recR (Recombination protein RecR) in Escherichia coli

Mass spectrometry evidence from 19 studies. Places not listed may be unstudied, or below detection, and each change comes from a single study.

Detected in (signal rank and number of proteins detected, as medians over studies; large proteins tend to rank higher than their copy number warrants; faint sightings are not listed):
  biofilm | #1200 of 2400 (1 study)
  cultured cells | #1200 of 2000 (14 studies, middle half 930 to 1400)
  cultured cells (Escherichia coli with Escherichia virus T7) | #1500 of 2700 (1 study)
  cultured cells (Escherichia coli with Escherichia phage hildybeyeler) | #1500 of 2400 (1 study)

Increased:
  lon E240K suppressor vs rnpA49 parent, both at 30 C — Escherichia coli K-12 MG1655 cultures — 1.8x (n=2)
  lon E240K suppressor vs rnpA49 parent, both at 40 C — Escherichia coli K-12 MG1655 cultures — 1.8x (n=2)
  5x rnpA49 amplification vs rnpA49 parent, both at 30 C — Escherichia coli K-12 MG1655 cultures — 1.3x (n=2)

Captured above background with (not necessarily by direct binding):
  Resc4 pull-down vs column without bait — soluble lysate of Escherichia coli on Ni-NTA columns — 4x (n=2)